## Proteins co-purifying with FLAG-tagged Smarca5 from mouse embryonic stem cell nuclei

Smarca5 (also called SNF2H) is the ATPase of ISWI-family chromatin remodelers. It pairs with different accessory subunits to form complexes such as ACF, WICH, NoRC and CERF, which slide and space nucleosomes. In mouse embryonic stem cells, one Smarca5 allele was tagged at its end with GFP-3xFLAG by CRISPR editing. Benzonase-treated nuclear lysates from these cells and from untagged parental cells were captured on anti-FLAG beads, so proteins enriched over the untagged pull-down are candidate Smarca5 partners.

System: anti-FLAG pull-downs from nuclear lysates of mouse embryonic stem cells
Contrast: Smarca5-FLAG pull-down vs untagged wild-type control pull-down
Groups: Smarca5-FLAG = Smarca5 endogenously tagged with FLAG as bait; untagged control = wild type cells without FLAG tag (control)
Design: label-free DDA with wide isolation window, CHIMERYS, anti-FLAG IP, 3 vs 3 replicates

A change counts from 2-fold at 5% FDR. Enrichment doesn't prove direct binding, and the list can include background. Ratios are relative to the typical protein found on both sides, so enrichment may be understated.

Of 1041 proteins compared, 76 were enriched.

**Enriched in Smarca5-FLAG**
Baz2a: 130x, 3/3 agree, q=2e-06; Smarca5: 81x, 3/3 agree, q=1e-06; Rps19: 20x, 3/3 agree, q=0.0005; Hmgxb4: 20x, 3/3 agree, q=2e-05; Baz2b: 12x, 3/3 agree, q=0.0006; Baz1a: 11x, 3/3 agree, q=4e-05; Rbbp4: 9.6x, 3/3 agree, q=2e-05; Smarcc1: 6.9x, 3/3 agree, q=0.0002; Rps16: 6x, 3/3 agree, q=4e-05.
Dhx9: 5.4x, 3/3 agree, q=0.0002; L1td1: 5.2x, 3/3 agree, q=0.006; Rpl35a: 5.1x, 3/3 agree, q=0.001; Rbm3: 4.9x, 3/3 agree, q=0.01; Rps18-ps5: 4.3x, 3/3 agree, q=0.002; Rps3: 3.7x, 3/3 agree, q=0.0007; Prr3: 3.6x, 3/3 agree, q=0.005; Rpl28: 3.5x, 3/3 agree, q=0.006; Rps20: 3.5x, 3/3 agree, q=0.008.
Jarid2: 3.4x, 3/3 agree, q=0.03; Rpl15: 3.4x, 3/3 agree, q=0.003; Sap30bp: 3.3x, 3/3 agree, q=0.002; Znhit6: 3.3x, 3/3 agree, q=0.01; Sbno1: 3.2x, 3/3 agree, q=0.02; Rps2: 3.1x, 3/3 agree, q=0.02; Smarca4: 3x, 3/3 agree, q=0.007; Rps4x: 3x, 3/3 agree, q=0.002; Map7: 3x, 3/3 agree, q=0.03.
Sbds: 2.8x, 3/3 agree, q=0.04; Rps7: 2.6x, 3/3 agree, q=0.0003; Raly: 2.5x, 3/3 agree, q=0.0004; Rps9: 2.5x, 3/3 agree, q=0.0005; Rfc4: 2.5x, 3/3 agree, q=0.02; Cstf3: 2.5x, 3/3 agree, q=0.008; Hnrnpab: 2.4x, 3/3 agree, q=0.01; Rps14: 2.4x, 3/3 agree, q=0.001; Bysl: 2.4x, 3/3 agree, q=0.02.
Morf4l2: 2.4x, 3/3 agree, q=0.0005; Uncharacterized protein C19orf47 homolog (Q8R3Y5): 2.3x, 3/3 agree, q=0.005; Mrps2: 2.3x, 3/3 agree, q=0.02; 2200002D01Rik: 2.3x, 3/3 agree, q=0.004; Rpl13a: 2.3x, 3/3 agree, q=0.02; Pclaf: 2.3x, 3/3 agree, q=0.002; Kat7: 2.2x, 3/3 agree, q=0.03; Jmjd1c: 2.2x, 3/3 agree, q=0.04; Odr4: 2.1x, 3/3 agree, q=0.02.
Rpl21: 2.1x, 3/3 agree, q=0.01; Las1l: 2.1x, 3/3 agree, q=0.02; Rpl18: 2x, 3/3 agree, q=0.006.

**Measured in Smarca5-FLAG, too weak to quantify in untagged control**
Bacc1: 3/3 replicates; Bptf: 3/3 replicates; Cecr2: 3/3 replicates; Dpy30: 3/3 replicates; Rps12: 3/3 replicates; Rps21: 3/3 replicates; Smarce1: 3/3 replicates; Baz1b: 3/3 replicates; Dpf2: 3/3 replicates; Smarcb1: 3/3 replicates; Rps17: 3/3 replicates; Arid1a: 3/3 replicates.
Rsl24d1: 3/3 replicates; Nosip: 3/3 replicates; Rpl7: 3/3 replicates; Mpnd: 3/3 replicates; Ccdc59: 3/3 replicates; C1qbp: 3/3 replicates; Bcl7b: 3/3 replicates; Smarcd2: 3/3 replicates; Rps5: 3/3 replicates; Rpsa: 3/3 replicates; Slc25a3: 3/3 replicates; Noc4l: 3/3 replicates.
Bcl7c: 3/3 replicates; Ahdc1: 3/3 replicates; Rbbp5: 3/3 replicates; Dis3: 3/3 replicates.

Among the strongest enrichments besides the bait are its known accessory subunits: Baz2a and Baz2b (NoRC-type), Baz1a (ACF), Baz1b (WICH), Bptf, Cecr2 and Rbbp4. Several SWI/SNF (BAF) subunits, including Arid1a, Smarca4, Smarcc1, Smarcb1, Smarce1 and Dpf2, were also detected only or mainly with the tagged bait. Many ribosomal proteins are enriched as well, which may reflect Smarca5's nucleolar role at rDNA or RNA-mediated carry-over, so they should not be read as direct binders.